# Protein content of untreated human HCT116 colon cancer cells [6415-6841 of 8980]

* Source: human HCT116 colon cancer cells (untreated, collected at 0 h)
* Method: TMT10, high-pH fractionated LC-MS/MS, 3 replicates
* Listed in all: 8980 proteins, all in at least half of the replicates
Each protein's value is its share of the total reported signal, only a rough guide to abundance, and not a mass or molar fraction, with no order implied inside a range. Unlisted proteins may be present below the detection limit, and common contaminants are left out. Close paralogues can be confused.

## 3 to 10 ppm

| Gene name | Protein id | Name |
| --- | --- | --- |
| AAMDC | Q9H7C9 | Mth938 domain-containing protein |
| ABCA2 | Q9BZC7 | ATP-binding cassette sub-family A member 2 |
| ABHD13 | Q7L211 | Protein ABHD13 |
| ABHD17C | Q6PCB6 | Alpha/beta hydrolase domain-containing protein 17C |
| ACD | Q96AP0 | Adrenocortical dysplasia protein homolog |
| ACSS1 | Q9NUB1 | Acetyl-coenzyme A synthetase 2-like, mitochondrial |
| ACTR1B | P42025 | Beta-centractin |
| ADCY6 | O43306 | Adenylate cyclase type 6 |
| ADGRF1 | Q5T601 | Adhesion G-protein coupled receptor F1 |
| AKR1C2 | P52895 | Aldo-keto reductase family 1 member C2 |
| ALKBH6 | Q3KRA9 | Probable RNA/DNA demethylase ALKBH6 |
| AMOT | Q4VCS5 | Angiomotin |
| ANGPTL3 | Q9Y5C1 | Angiopoietin-related protein 3 |
| ANKH | Q9HCJ1 | Mineralization regulator ANKH |
| ANKRD13A | Q8IZ07 | Ankyrin repeat domain-containing protein 13A |
| ANKRD39 | Q53RE8 | Ankyrin repeat domain-containing protein 39 |
| ANKRD44 | Q8N8A2 | Serine/threonine-protein phosphatase 6 regulatory ankyrin repeat subunit B |
| AP1AR | Q63HQ0 | AP-1 complex-associated regulatory protein |
| AP1S2 | P56377 | AP-1 complex subunit sigma-2 |
| APOO | Q9BUR5 | MICOS complex subunit MIC26 |
| ARG2 | P78540 | Arginase-2, mitochondrial |
| ARL13B | Q3SXY8 | ADP-ribosylation factor-like protein 13B |
| ARSB | P15848 | Arylsulfatase B |
| ASH1L | Q9NR48 | Histone-lysine N-methyltransferase ASH1L |
| ASXL1 | Q8IXJ9 | Polycomb group protein ASXL1 |
| ASXL2 | Q76L83 | Putative Polycomb group protein ASXL2 |
| B3GALT6 | Q96L58 | Beta-1,3-galactosyltransferase 6 |
| B4GALT7 | Q9UBV7 | Beta-1,4-galactosyltransferase 7 |
| B4GAT1 | O43505 | Beta-1,4-glucuronyltransferase 1 |
| BACC1 | Q8IXM2 | BPTF-associated chromatin complex component 1 |
| BACH1 | O14867 | Transcription regulator protein BACH1 |
| BAIAP2L2 | Q6UXY1 | BAR/IMD domain-containing adapter protein 2-like 2 |
| BCOR | Q6W2J9 | BCL-6 corepressor |
| BMAL1 | O00327 | Basic helix-loop-helix ARNT-like protein 1 |
| BOD1 | Q96IK1 | Biorientation of chromosomes in cell division protein 1 |
| BORCS6 | Q96GS4 | BLOC-1-related complex subunit 6 |
| BRMS1L | Q5PSV4 | Breast cancer metastasis-suppressor 1-like protein |
| BTRC | Q9Y297 | F-box/WD repeat-containing protein 1A |
| C19orf25 | Q9UFG5 | UPF0449 protein C19orf25 |
| C1orf52 | Q8N6N3 | UPF0690 protein C1orf52 |
| C9orf40 | Q8IXQ3 | Uncharacterized protein C9orf40 |
| CAMKK2 | Q96RR4 | Calcium/calmodulin-dependent protein kinase kinase 2 |
| CCDC138 | Q96M89 | Coiled-coil domain-containing protein 138 |
| CCDC85B | Q15834 | Coiled-coil domain-containing protein 85B |
| CD58 | P19256 | Lymphocyte function-associated antigen 3 |
| CDC26 | Q8NHZ8 | Anaphase-promoting complex subunit CDC26 |
| CDC42EP3 | Q9UKI2 | Cdc42 effector protein 3 |
| CDC6 | Q99741 | Cell division control protein 6 homolog |
| CDK10 | Q15131 | Cyclin-dependent kinase 10 |
| CDK11A | Q9UQ88 | Cyclin-dependent kinase 11A |
| CDKN2C | P42773 | Cyclin-dependent kinase 4 inhibitor C |
| CDT1 | Q9H211 | DNA replication factor Cdt1 |
| CENPK | Q9BS16 | Centromere protein K |
| CENPT | Q96BT3 | Centromere protein T |
| CEP120 | Q8N960 | Centrosomal protein of 120 kDa |
| CHCHD10 | Q8WYQ3 | Coiled-coil-helix-coiled-coil-helix domain-containing protein 10, mitochondrial |
| CHMP4A | Q9BY43 | Charged multivesicular body protein 4a |
| CIAO2A | Q9H5X1 | Cytosolic iron-sulfur assembly component 2A |
| CLDN7 | O95471 | Claudin-7 |
| CLOCK | O15516 | Circadian locomoter output cycles protein kaput |
| CMIP | Q8IY22 | C-Maf-inducing protein |
| CNTRL | Q7Z7A1 | Centriolin |
| COBL | O75128 | Protein cordon-bleu |
| COMP | P49747 | Cartilage oligomeric matrix protein |
| COPRS | Q9NQ92 | Coordinator of PRMT5 and differentiation stimulator |
| COX17 | Q14061 | Cytochrome c oxidase copper chaperone |
| CPEB4 | Q17RY0 | Cytoplasmic polyadenylation element-binding protein 4 |
| CRACD | Q6ZU35 | Capping protein-inhibiting regulator of actin dynamics |
| CUEDC1 | Q9NWM3 | CUE domain-containing protein 1 |
| CYFIP2 | Q96F07 | Cytoplasmic FMR1-interacting protein 2 |
| CYLD | Q9NQC7 | Ubiquitin carboxyl-terminal hydrolase CYLD |
| CYP26B1 | Q9NR63 | Cytochrome P450 26B1 |
| DDX60 | Q8IY21 | Probable ATP-dependent RNA helicase DDX60 |
| DENND5B | Q6ZUT9 | DENN domain-containing protein 5B |
| DEPDC1B | Q8WUY9 | DEP domain-containing protein 1B |
| DFFB | O76075 | DNA fragmentation factor subunit beta |
| DIRAS1 | O95057 | GTP-binding protein Di-Ras1 |
| DNAH3 | Q8TD57 | Dynein axonemal heavy chain 3 |
| DNAJC25 | Q9H1X3 | DnaJ homolog subfamily C member 25 |
| DNLZ | Q5SXM8 | DNL-type zinc finger protein |
| DOT1L | Q8TEK3 | Histone-lysine N-methyltransferase, H3 lysine-79 specific |
| DTWD2 | Q8NBA8 | tRNA-uridine aminocarboxypropyltransferase 2 |
| DVL3 | Q92997 | Segment polarity protein dishevelled homolog DVL-3 |
| DYNLT3 | P51808 | Dynein light chain Tctex-type 3 |
| EFNB1 | P98172 | Ephrin-B1 |
| EIF5A2 | Q9GZV4 | Eukaryotic translation initiation factor 5A-2 |
| EMC6 | Q9BV81 | ER membrane protein complex subunit 6 |
| EME1 | Q96AY2 | Structure-specific endonuclease subunit EME1 |
| EMP3 | P54852 | Epithelial membrane protein 3 |
| ENPP1 | P22413 | Ectonucleotide pyrophosphatase/phosphodiesterase family member 1 |
| EPHA1 | P21709 | Ephrin type-A receptor 1 |
| ESRRA | P11474 | Steroid hormone receptor ERR1 |
| ETV6 | P41212 | Transcription factor ETV6 |
| FABP6 | P51161 | Gastrotropin |
| FADS3 | Q9Y5Q0 | Fatty acid desaturase 3 |
| FAM118A | Q9NWS6 | Protein FAM118A |
| FAM168A | Q92567 | Protein FAM168A |
| FAM234A | Q9H0X4 | Protein FAM234A |
| FAM234B | A2RU67 | Protein FAM234B |
| FAM83F | Q8NEG4 | Protein FAM83F |
| FANCE | Q9HB96 | Fanconi anemia group E protein |
| FBXL17 | Q9UF56 | F-box/LRR-repeat protein 17 |
| FBXO3 | Q9UK99 | F-box only protein 3 |
| FBXO4 | Q9UKT5 | F-box only protein 4 |
| FBXO9 | Q9UK97 | F-box only protein 9 |
| FCHSD2 | O94868 | F-BAR and double SH3 domains protein 2 |
| FEM1C | Q96JP0 | Protein fem-1 homolog C |
| FERRY3 | Q9NQ89 | Ferry endosomal RAB5 effector complex subunit 3 |
| FGFRL1 | Q8N441 | Fibroblast growth factor receptor-like 1 |
| FHIT | P49789 | Bis(5'-adenosyl)-triphosphatase |
| FKBP14 | Q9NWM8 | Peptidyl-prolyl cis-trans isomerase FKBP14 |
| FMNL1 | O95466 | Formin-like protein 1 |
| FOSB | P53539 | Protein FosB |
| FOXC1 | Q12948 | Forkhead box protein C1 |
| FOXP4 | Q8IVH2 | Forkhead box protein P4 |
| FRMD3 | A2A2Y4 | FERM domain-containing protein 3 |
| FRMD6 | Q96NE9 | FERM domain-containing protein 6 |
| FUNDC2 | Q9BWH2 | FUN14 domain-containing protein 2 |
| GALNT10 | Q86SR1 | Polypeptide N-acetylgalactosaminyltransferase 10 |
| GALNT5 | Q7Z7M9 | Polypeptide N-acetylgalactosaminyltransferase 5 |
| GAS7 | O60861 | Growth arrest-specific protein 7 |
| GATC | O43716 | Glutamyl-tRNA(Gln) amidotransferase subunit C, mitochondrial |
| GDE1 | Q9NZC3 | Glycerophosphodiester phosphodiesterase 1 |
| GIGYF1 | O75420 | GRB10-interacting GYF protein 1 |
| GNAQ | P50148 | Guanine nucleotide-binding protein G(q) subunit alpha |
| GNB4 | Q9HAV0 | Guanine nucleotide-binding protein subunit beta-4 |
| GORAB | Q5T7V8 | RAB6-interacting golgin |
| GPAM | Q9HCL2 | Glycerol-3-phosphate acyltransferase 1, mitochondrial |
| GPBP1L1 | Q9HC44 | Vasculin-like protein 1 |
| GPN2 | Q9H9Y4 | GPN-loop GTPase 2 |
| GRAMD1A | Q96CP6 | Protein Aster-A |
| GSTO2 | Q9H4Y5 | Glutathione S-transferase omega-2 |
| GTPBP8 | Q8N3Z3 | GTP-binding protein 8 |
| HASPIN | Q8TF76 | Serine/threonine-protein kinase haspin |
| HDAC8 | Q9BY41 | Histone deacetylase 8 |
| HGFAC | Q04756 | Hepatocyte growth factor activator serine protease |
| HLA-E | P13747 | HLA class I histocompatibility antigen, alpha chain E |
| HMGXB3 | Q12766 | HMG domain-containing protein 3 |
| HOXB7 | P09629 | Homeobox protein Hox-B7 |
| HSBP1 | O75506 | Heat shock factor-binding protein 1 |
| HSCB | Q8IWL3 | Iron-sulfur cluster co-chaperone protein HscB |
| HYAL2 | Q12891 | Hyaluronidase-2 |
| HYCC1 | Q9BYI3 | Hyccin |
| HYI | Q5T013 | Putative hydroxypyruvate isomerase |
| IFITM3 | Q01628 | Interferon-induced transmembrane protein 3 |
| IFT57 | Q9NWB7 | Intraflagellar transport protein 57 homolog |
| IFT80 | Q9P2H3 | Intraflagellar transport protein 80 homolog |
| IGFBP2 | P18065 | Insulin-like growth factor-binding protein 2 |
| IKZF5 | Q9H5V7 | Zinc finger protein Pegasus |
| ING5 | Q8WYH8 | Inhibitor of growth protein 5 |
| INPP4A | Q96PE3 | Inositol polyphosphate-4-phosphatase type I A |
| INPP5A | Q14642 | Inositol polyphosphate-5-phosphatase A |
| ITGB8 | P26012 | Integrin beta-8 |
| ITPR1 | Q14643 | Inositol 1,4,5-trisphosphate-gated calcium channel ITPR1 |
| KDM4B | O94953 | Lysine-specific demethylase 4B |
| KHDRBS3 | O75525 | KH domain-containing, RNA-binding, signal transduction-associated protein 3 |
| KLF5 | Q13887 | Krueppel-like factor 5 |
| KMT2B | Q9UMN6 | Histone-lysine N-methyltransferase 2B |
| KMT5A | Q9NQR1 | N-lysine methyltransferase KMT5A |
| L3HYPDH | Q96EM0 | Trans-3-hydroxy-L-proline dehydratase |
| LAMC2 | Q13753 | Laminin subunit gamma-2 |
| LAMTOR5 | O43504 | Ragulator complex protein LAMTOR5 |
| LARP1B | Q659C4 | La-related protein 1B |
| LIN37 | Q96GY3 | Protein lin-37 homolog |
| LIN54 | Q6MZP7 | Protein lin-54 homolog |
| LIX1L | Q8IVB5 | LIX1-like protein |
| LMF2 | Q9BU23 | Lipase maturation factor 2 |
| LRCH2 | Q5VUJ6 | Leucine-rich repeat and calponin homology domain-containing protein 2 |
| LRP6 | O75581 | Low-density lipoprotein receptor-related protein 6 |
| LRRC1 | Q9BTT6 | Leucine-rich repeat-containing protein 1 |
| LRRC14 | Q15048 | Leucine-rich repeat-containing protein 14 |
| LRRC49 | Q8IUZ0 | Leucine-rich repeat-containing protein 49 |
| LRRC8D | Q7L1W4 | Volume-regulated anion channel subunit LRRC8D |
| LSM11 | P83369 | U7 snRNA-associated Sm-like protein LSm11 |
| LTBR | P36941 | Tumor necrosis factor receptor superfamily member 3 |
| LYRM1 | O43325 | LYR motif-containing protein 1 |
| MAD2L2 | Q9UI95 | Mitotic spindle assembly checkpoint protein MAD2B |
| MAFF | Q9ULX9 | Transcription factor MafF |
| MAGEA3 | P43357 | Melanoma-associated antigen 3 |
| MAML1 | Q92585 | Mastermind-like protein 1 |
| MANBAL | Q9NQG1 | Protein MANBAL |
| MAP4K2 | Q12851 | Mitogen-activated protein kinase kinase kinase kinase 2 |
| MAPK9 | P45984 | Mitogen-activated protein kinase 9 |
| MARVELD2 | Q8N4S9 | MARVEL domain-containing protein 2 |
| MASP1 | P48740 | Mannan-binding lectin serine protease 1 |
| MB21D2 | Q8IYB1 | Nucleotidyltransferase MB21D2 |
| MBP | P02686 | Myelin basic protein |
| MED28 | Q9H204 | Mediator of RNA polymerase II transcription subunit 28 |
| MED31 | Q9Y3C7 | Mediator of RNA polymerase II transcription subunit 31 |
| MED7 | O43513 | Mediator of RNA polymerase II transcription subunit 7 |
| METTL17 | Q9H7H0 | Ribosome assembly protein METTL17, mitochondrial |
| METTL9 | Q9H1A3 | Protein-L-histidine N-pros-methyltransferase |
| MEX3D | Q86XN8 | RNA-binding protein MEX3D |
| MGRN1 | O60291 | E3 ubiquitin-protein ligase MGRN1 |
| MIER3 | Q7Z3K6 | Mesoderm induction early response protein 3 |
| MINDY2 | Q8NBR6 | Ubiquitin carboxyl-terminal hydrolase MINDY-2 |
| MINDY4 | Q4G0A6 | Probable ubiquitin carboxyl-terminal hydrolase MINDY-4 |
| MMADHC | Q9H3L0 | Cobalamin trafficking protein CblD |
| MMP16 | P51512 | Matrix metalloproteinase-16 |
| MOB3A | Q96BX8 | MOB kinase activator 3A |
| MOCS1 | Q9NZB8 | Molybdenum cofactor biosynthesis protein 1 |
| MON1A | Q86VX9 | Vacuolar fusion protein MON1 homolog A |
| MORC4 | Q8TE76 | MORC family CW-type zinc finger protein 4 |
| MPDU1 | O75352 | Mannose-P-dolichol utilization defect 1 protein |
| MPP1 | Q00013 | 55 kDa erythrocyte membrane protein |
| MPV17 | P39210 | Mitochondrial inner membrane protein Mpv17 |
| MRM2 | Q9UI43 | rRNA methyltransferase 2, mitochondrial |
| MROH1 | Q8NDA8 | Maestro heat-like repeat-containing protein family member 1 |
| MRPL54 | Q6P161 | Large ribosomal subunit protein mL54 |
| MRPS11 | P82912 | Small ribosomal subunit protein uS11m |
| MRTFA | Q969V6 | Myocardin-related transcription factor A |
| MSRB2 | Q9Y3D2 | Methionine-R-sulfoxide reductase B2, mitochondrial |
| MT-ND4 | P03905 | NADH-ubiquinone oxidoreductase chain 4 |
| MT-ND5 | P03915 | NADH-ubiquinone oxidoreductase chain 5 |
| MTERF1 | Q99551 | Transcription termination factor 1, mitochondrial |
| MTF1 | Q14872 | Metal regulatory transcription factor 1 |
| MTRES1 | Q9P0P8 | Mitochondrial transcription rescue factor 1 |
| MX2 | P20592 | Interferon-induced GTP-binding protein Mx2 |
| MYC | P01106 | Myc proto-oncogene protein |
| NAAA | Q02083 | N-acylethanolamine-hydrolyzing acid amidase |
| NADSYN1 | Q6IA69 | Glutamine-dependent NAD(+) synthetase |
| NAF1 | Q96HR8 | H/ACA ribonucleoprotein complex non-core subunit NAF1 |
| NARF | Q9UHQ1 | Nuclear prelamin A recognition factor |
| NDUFAF6 | Q330K2 | NADH dehydrogenase (ubiquinone) complex I, assembly factor 6 |
| NDUFB8 | O95169 | NADH dehydrogenase [ubiquinone] 1 beta subcomplex subunit 8, mitochondrial |
| NEFL | P07196 | Neurofilament light polypeptide |
| NEIL3 | Q8TAT5 | Endonuclease 8-like 3 |
| NIN | Q8N4C6 | Ninein |
| NLRX1 | Q86UT6 | NLR family member X1 |
| NPRL3 | Q12980 | GATOR1 complex protein NPRL3 |
| NRP2 | O60462 | Neuropilin-2 |
| NUDT6 | P53370 | Nucleoside diphosphate-linked moiety X motif 6 |
| NUS1 | Q96E22 | Dehydrodolichyl diphosphate synthase complex subunit NUS1 |
| OSMR | Q99650 | Oncostatin-M-specific receptor subunit beta |
| OSTM1 | Q86WC4 | Osteopetrosis-associated transmembrane protein 1 |
| OTUD3 | Q5T2D3 | OTU domain-containing protein 3 |
| P4HTM | Q9NXG6 | Transmembrane prolyl 4-hydroxylase |
| PABIR1 | Q96E09 | PPP2R1A-PPP2R2A-interacting phosphatase regulator 1 |
| PAK6 | Q9NQU5 | Serine/threonine-protein kinase PAK 6 |
| PCNX3 | Q9H6A9 | Pecanex-like protein 3 |
| PEX13 | Q92968 | Peroxisomal membrane protein PEX13 |
| PEX16 | Q9Y5Y5 | Peroxisomal membrane protein PEX16 |
| PGM2L1 | Q6PCE3 | Glucose 1,6-bisphosphate synthase |
| PHF21A | Q96BD5 | PHD finger protein 21A |
| PITPNM1 | O00562 | Membrane-associated phosphatidylinositol transfer protein 1 |
| PLA2G12A | Q9BZM1 | Group XIIA secretory phospholipase A2 |
| PLEKHB2 | Q96CS7 | Pleckstrin homology domain-containing family B member 2 |
| PLEKHH3 | Q7Z736 | Pleckstrin homology domain-containing family H member 3 |
| PMM1 | Q92871 | Phosphomannomutase 1 |
| PNMA8A | Q86V59 | Paraneoplastic antigen-like protein 8A |
| POLI | Q9UNA4 | DNA polymerase iota |
| POLK | Q9UBT6 | DNA polymerase kappa |
| POM121C | A8CG34 | Nuclear envelope pore membrane protein POM 121C |
| PPM1D | O15297 | Protein phosphatase 1D |
| PPM1E | Q8WY54 | Protein phosphatase 1E |
| PPP1R11 | O60927 | E3 ubiquitin-protein ligase PPP1R11 |
| PPP1R16A | Q96I34 | Protein phosphatase 1 regulatory subunit 16A |
| PPP1R35 | Q8TAP8 | Protein phosphatase 1 regulatory subunit 35 |
| PPP1R3D | O95685 | Protein phosphatase 1 regulatory subunit 3D |
| PPP2R2D | Q66LE6 | Serine/threonine-protein phosphatase 2A 55 kDa regulatory subunit B delta isoform |
| PPT2 | Q9UMR5 | Lysosomal thioesterase PPT2 |
| PRDM15 | P57071 | PR domain zinc finger protein 15 |
| PRELID3B | Q9Y3B1 | PRELI domain containing protein 3B |
| PRICKLE3 | O43900 | Prickle planar cell polarity protein 3 |
| PRKAG2 | Q9UGJ0 | 5'-AMP-activated protein kinase subunit gamma-2 |
| PROM1 | O43490 | Prominin-1 |
| PRPF40B | Q6NWY9 | Pre-mRNA-processing factor 40 homolog B |
| PRSS23 | O95084 | Serine protease 23 |
| PRXL2B | Q8TBF2 | Prostamide/prostaglandin F synthase |
| PSMB10 | P40306 | Proteasome subunit beta type-10 |
| PSMG4 | Q5JS54 | Proteasome assembly chaperone 4 |
| PTPN13 | Q12923 | Tyrosine-protein phosphatase non-receptor type 13 |
| PTPN3 | P26045 | Tyrosine-protein phosphatase non-receptor type 3 |
| PTPRS | Q13332 | Receptor-type tyrosine-protein phosphatase S |
| PYGO2 | Q9BRQ0 | Pygopus homolog 2 |
| RAB11FIP2 | Q7L804 | Rab11 family-interacting protein 2 |
| RAB28 | P51157 | Ras-related protein Rab-28 |
| RAB31 | Q13636 | Ras-related protein Rab-31 |
| RAD51C | O43502 | DNA repair protein RAD51 homolog 3 |
| RALGPS2 | Q86X27 | Ras-specific guanine nucleotide-releasing factor RalGPS2 |
| RBBP8 | Q99708 | DNA endonuclease RBBP8 |
| RBL2 | Q08999 | Retinoblastoma-like protein 2 |
| RBM15B | Q8NDT2 | Putative RNA-binding protein 15B |
| RBM23 | Q86U06 | Probable RNA-binding protein 23 |
| RBM38 | Q9H0Z9 | RNA-binding protein 38 |
| RETREG3 | Q86VR2 | Reticulophagy regulator 3 |
| REXO1 | Q8N1G1 | RNA exonuclease 1 homolog |
| RHOB | P62745 | Rho-related GTP-binding protein RhoB |
| RHOBTB3 | O94955 | Rho-related BTB domain-containing protein 3 |
| RIOX1 | Q9H6W3 | Ribosomal oxygenase 1 |
| RNASEH2C | Q8TDP1 | Ribonuclease H2 subunit C |
| RND3 | P61587 | Rho-related GTP-binding protein RhoE |
| RNF139 | Q8WU17 | E3 ubiquitin-protein ligase RNF139 |
| RNF167 | Q9H6Y7 | E3 ubiquitin-protein ligase RNF167 |
| RNF8 | O76064 | E3 ubiquitin-protein ligase RNF8 |
| ROBO1 | Q9Y6N7 | Roundabout homolog 1 |
| ROGDI | Q9GZN7 | Protein rogdi homolog |
| ROR2 | Q01974 | Tyrosine-protein kinase transmembrane receptor ROR2 |
| RPGR | Q92834 | X-linked retinitis pigmentosa GTPase regulator |
| RPS6KB2 | Q9UBS0 | Ribosomal protein S6 kinase beta-2 |
| RSL24D1 | Q9UHA3 | Probable ribosome biogenesis protein RLP24 |
| RTTN | Q86VV8 | Rotatin |
| RUFY3 | Q7L099 | Protein RUFY3 |
| RUSC1 | Q9BVN2 | AP-4 complex accessory subunit RUSC1 |
| RXRA | P19793 | Retinoic acid receptor RXR-alpha |
| S100A2 | P29034 | Protein S100-A2 |
| SCAI | Q8N9R8 | Protein SCAI |
| SCRN2 | Q96FV2 | Secernin-2 |
| SCRN3 | Q0VDG4 | Secernin-3 |
| SDHAF3 | Q9NRP4 | Succinate dehydrogenase assembly factor 3, mitochondrial |
| SEMA7A | O75326 | Semaphorin-7A |
| SEPSECS | Q9HD40 | O-phosphoseryl-tRNA(Sec) selenium transferase |
| SESTD1 | Q86VW0 | SEC14 domain and spectrin repeat-containing protein 1 |
| SFT2D2 | O95562 | Vesicle transport protein SFT2B |
| SGMS1 | Q86VZ5 | Phosphatidylcholine:ceramide cholinephosphotransferase 1 |
| SGTB | Q96EQ0 | Small glutamine-rich tetratricopeptide repeat-containing protein beta |
| SH3BP5 | O60239 | SH3 domain-binding protein 5 |
| SHARPIN | Q9H0F6 | Sharpin |
| SHB | Q15464 | SH2 domain-containing adapter protein B |
| SHFL | Q9NUL5 | Shiftless antiviral inhibitor of ribosomal frameshifting protein |
| SHKBP1 | Q8TBC3 | SH3KBP1-binding protein 1 |
| SIK2 | Q9H0K1 | Serine/threonine-protein kinase SIK2 |
| SIKE1 | Q9BRV8 | Suppressor of IKBKE 1 |
| SIRT3 | Q9NTG7 | NAD-dependent protein deacetylase sirtuin-3, mitochondrial |
| SIVA1 | O15304 | Apoptosis regulatory protein Siva |
| SKIL | P12757 | Ski-like protein |
| SLC11A2 | P49281 | Natural resistance-associated macrophage protein 2 |
| SLC12A6 | Q9UHW9 | Solute carrier family 12 member 6 |
| SLC12A9 | Q9BXP2 | Solute carrier family 12 member 9 |
| SLC25A30 | Q5SVS4 | Kidney mitochondrial carrier protein 1 |
| SLC25A46 | Q96AG3 | Mitochondrial outer membrane protein SLC25A46 |
| SLC27A1 | Q6PCB7 | Long-chain fatty acid transport protein 1 |
| SLC43A3 | Q8NBI5 | Equilibrative nucleobase transporter 1 |
| SNX14 | Q9Y5W7 | Sorting nexin-14 |
| SNX15 | Q9NRS6 | Sorting nexin-15 |
| SOWAHC | Q53LP3 | Ankyrin repeat domain-containing protein SOWAHC |
| SPATA13 | Q96N96 | Spermatogenesis-associated protein 13 |
| SPICE1 | Q8N0Z3 | Spindle and centriole-associated protein 1 |
| SPOP | O43791 | Speckle-type POZ protein |
| SPRY2 | O43597 | Protein sprouty homolog 2 |
| SREK1IP1 | Q8N9Q2 | Protein SREK1IP1 |
| ST3GAL4 | Q11206 | CMP-N-acetylneuraminate-beta-galactosamide-alpha-2,3-sialyltransferase 4 |
| STARD3 | Q14849 | StAR-related lipid transfer protein 3 |
| STK25 | O00506 | Serine/threonine-protein kinase 25 |
| STK35 | Q8TDR2 | Serine/threonine-protein kinase 35 |
| STX16 | O14662 | Syntaxin-16 |
| STXBP5 | Q5T5C0 | Syntaxin-binding protein 5 |
| SULF2 | Q8IWU5 | Extracellular sulfatase Sulf-2 |
| SUPT7L | O94864 | STAGA complex 65 subunit gamma |
| SUSD2 | Q9UGT4 | Sushi domain-containing protein 2 |
| SV2A | Q7L0J3 | Synaptic vesicle glycoprotein 2A |
| SVIP | Q8NHG7 | Small VCP/p97-interacting protein |
| TADA2B | Q86TJ2 | Transcriptional adapter 2-beta |
| TBX3 | O15119 | T-box transcription factor TBX3 |
| TCF7L1 | Q9HCS4 | Transcription factor 7-like 1 |
| TEPSIN | Q96N21 | AP-4 complex accessory subunit Tepsin |
| TFAP2B | Q92481 | Transcription factor AP-2-beta |
| TFDP1 | Q14186 | Transcription factor Dp-1 |
| TGDS | O95455 | dTDP-D-glucose 4,6-dehydratase |
| TGFB1I1 | O43294 | Transforming growth factor beta-1-induced transcript 1 protein |
| THAP11 | Q96EK4 | THAP domain-containing protein 11 |
| TIMM8A | O60220 | Mitochondrial import inner membrane translocase subunit Tim8 A |
| TLE5 | Q08117 | TLE family member 5 |
| TLK1 | Q9UKI8 | Serine/threonine-protein kinase tousled-like 1 |
| TMBIM1 | Q969X1 | Protein lifeguard 3 |
| TMCO3 | Q6UWJ1 | Transmembrane and coiled-coil domain-containing protein 3 |
| TMCO6 | Q96DC7 | Transmembrane and coiled-coil domain-containing protein 6 |
| TMEM126B | Q8IUX1 | Complex I assembly factor TMEM126B, mitochondrial |
| TMEM132A | Q24JP5 | Transmembrane protein 132A |
| TMEM160 | Q9NX00 | Transmembrane protein 160 |
| TMEM237 | Q96Q45 | Transmembrane protein 237 |
| TMEM87B | Q96K49 | Transmembrane protein 87B |
| TMEM9 | Q9P0T7 | Proton-transporting V-type ATPase complex assembly regulator TMEM9 |
| TMTC2 | Q8N394 | Protein O-mannosyl-transferase TMTC2 |
| TNFAIP1 | Q13829 | BTB/POZ domain-containing adapter for CUL3-mediated RhoA degradation protein 2 |
| TNFRSF12A | Q9NP84 | Tumor necrosis factor receptor superfamily member 12A |
| TNK1 | Q13470 | Non-receptor tyrosine-protein kinase TNK1 |
| TNKS | O95271 | Poly [ADP-ribose] polymerase tankyrase-1 |
| TP53I11 | E9PIK4 | Tumor protein p53-inducible protein 11 |
| TRAPPC2B/TRAPPC2 | P0DI82 | Trafficking protein particle complex subunit 2B |
| TRIM13 | O60858 | E3 ubiquitin-protein ligase TRIM13 |
| TRIM3 | O75382 | Tripartite motif-containing protein 3 |
| TRIM38 | O00635 | E3 ubiquitin-protein ligase TRIM38 |
| TRMT61B | Q9BVS5 | tRNA (adenine(58)-N(1))-methyltransferase, mitochondrial |
| TRPT1 | Q86TN4 | tRNA 2'-phosphotransferase 1 |
| TRPV4 | Q9HBA0 | Transient receptor potential cation channel subfamily V member 4 |
| TSC22D2 | O75157 | TSC22 domain family protein 2 |
| TSC22D4 | Q9Y3Q8 | TSC22 domain family protein 4 |
| TSPAN4 | O14817 | Tetraspanin-4 |
| TTC14 | Q96N46 | Tetratricopeptide repeat protein 14 |
| TTC8 | Q8TAM2 | Tetratricopeptide repeat protein 8 |
| TTL | Q8NG68 | Tubulin--tyrosine ligase |
| TUSC2 | O75896 | Tumor suppressor candidate 2 |
| TXNRD3 | Q86VQ6 | Thioredoxin reductase 3 |
| TYK2 | P29597 | Non-receptor tyrosine-protein kinase TYK2 |
| UBN1 | Q9NPG3 | Ubinuclein-1 |
| UCK1 | Q9HA47 | Uridine-cytidine kinase 1 |
| ULBP2/RAET1G/RAET1L | Q9BZM5 | UL16-binding protein 2 |
| ULK3 | Q6PHR2 | Serine/threonine-protein kinase ULK3 |
| UQCC3 | Q6UW78 | Ubiquinol-cytochrome-c reductase complex assembly factor 3 |
| USP42 | Q9H9J4 | Ubiquitin carboxyl-terminal hydrolase 42 |
| VNN1 | O95497 | Pantetheinase |
| WNT5A | P41221 | Protein Wnt-5a |
| YAE1 | Q9NRH1 | Protein YAE1 homolog |
| YIPF4 | Q9BSR8 | Protein YIPF4 |
| YOD1 | Q5VVQ6 | Ubiquitin thioesterase OTU1 |
| ZBTB33 | Q86T24 | Transcriptional regulator Kaiso |
| ZBTB40 | Q9NUA8 | Zinc finger and BTB domain-containing protein 40 |
| ZBTB48 | P10074 | Zinc finger and BTB domain-containing protein 48 |
| ZC3H3 | Q8IXZ2 | Zinc finger CCCH domain-containing protein 3 |
| ZC3HAV1L | Q96H79 | Zinc finger CCCH-type antiviral protein 1-like |
| ZCCHC10 | Q8TBK6 | Zinc finger CCHC domain-containing protein 10 |
| ZCCHC2 | Q9C0B9 | Zinc finger CCHC domain-containing protein 2 |
| ZCCHC7 | Q8N3Z6 | Zinc finger CCHC domain-containing protein 7 |
| ZER1 | Q7Z7L7 | Protein zer-1 homolog |
| ZFP64 | Q9NTW7 | Zinc finger protein 64 |
| ZNF121 | P58317 | Zinc finger protein 121 |
| ZNF146 | Q15072 | Zinc finger protein OZF |
| ZNF22 | P17026 | Zinc finger protein 22 |
| ZNF579 | Q8NAF0 | Zinc finger protein 579 |
| ZNF618 | Q5T7W0 | Zinc finger protein 618 |
| ZNF740 | Q8NDX6 | Zinc finger protein 740 |
| ZNF768 | Q9H5H4 | Zinc finger protein 768 |
| ZNF845 | Q96IR2 | Zinc finger protein 845 |
| ZNF865 | P0CJ78 | Zinc finger protein 865 |
| ZUP1 | Q96AP4 | Zinc finger-containing ubiquitin peptidase 1 |
| ZZZ3 | Q8IYH5 | ZZ-type zinc finger-containing protein 3 |